**HSD17B11 (Estradiol 17-beta-dehydrogenase 11) in Sus scrofa**

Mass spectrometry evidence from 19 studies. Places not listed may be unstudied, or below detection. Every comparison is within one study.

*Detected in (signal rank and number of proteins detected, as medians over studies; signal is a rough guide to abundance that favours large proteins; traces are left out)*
• duodenum | no. 300 of 3500 (1 study)
• liver | no. 390 of 3700 (2 studies, 180 to 600)
• jejunum | no. 400 of 3500 (1 study)
• lung | no. 740 of 6100 (1 study)
• stomach pylorus | no. 530 of 3000 (1 study)
• proximal colon | no. 600 of 3500 (1 study)
• glomerulus | no. 420 of 1400 (1 study)
• distal colon | no. 670 of 3200 (1 study)
• anterior pituitary cells | no. 980 of 6400 (1 study)
• kidney | no. 850 of 3300 (1 study)
• stomach fundus | no. 780 of 2400 (1 study)
• lung | no. 1200 of 4600 (1 study)
• jejunum | no. 730 of 1300 (1 study)
• oocytes | no. 1000 of 1700 (1 study)
• granulosa cells | no. 1600 of 3700 (2 studies, 1100 to 2100)
• caudate nucleus | no. 2000 of 5100 (1 study)
• pancreas | no. 2500 of 6500 (2 studies, 1200 to 3900)
• endometrium | no. 2600 of 5100 (1 study)
• pancreatic ductal organoids | no. 3700 of 8300 (1 study)
• cerebral cortex | no. 3100 of 4600 (1 study)

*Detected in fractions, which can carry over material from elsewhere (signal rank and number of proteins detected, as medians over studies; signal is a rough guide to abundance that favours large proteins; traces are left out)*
• liver, microsomes | no. 70 of 1800 (1 study)

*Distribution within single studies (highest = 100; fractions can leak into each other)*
• jejunum 100, proximal colon 56, distal colon 47

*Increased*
• 6 months vs 0 months old, small-body Lijiang pigs — longissimus dorsi muscle of small-body Lijiang pigs — 1.8x (n=3)

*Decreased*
• PEDV infection vs uninfected control — jejunum of 7-day-old piglets — 2.3x (n=7)

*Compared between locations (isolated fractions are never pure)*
• jejunum vs proximal colon — gastrointestinal mucus of adult pig — 1.6x higher (n=3)